Title: BP3013 Glyoxalase-like domain-containing protein in Bordetella pertussis

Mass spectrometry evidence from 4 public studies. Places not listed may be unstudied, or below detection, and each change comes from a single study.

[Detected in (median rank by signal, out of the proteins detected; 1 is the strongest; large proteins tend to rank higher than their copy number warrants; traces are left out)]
- cultured cells: no. 500 of 1500 (3 studies, 240 to 540)

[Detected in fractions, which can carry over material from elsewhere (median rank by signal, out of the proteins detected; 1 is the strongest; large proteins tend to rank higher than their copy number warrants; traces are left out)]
- cultured cells, culture medium: no. 200 of 710 (1 study)

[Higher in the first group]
- Bordetella pertussis Tohama I cultured in Steiner-Scholte medium | hfq deletion vs wild type, both in iron-replete medium | 1.8x (n=4)
- Bordetella pertussis Tohama I cultured in Steiner-Scholte medium | iron-depleted vs iron-replete medium, wild type | 3.3x (n=4)
- Bordetella pertussis Tohama I cultured in Steiner-Scholte medium | iron-depleted vs iron-replete medium, hfq mutant | 2.3x (n=4)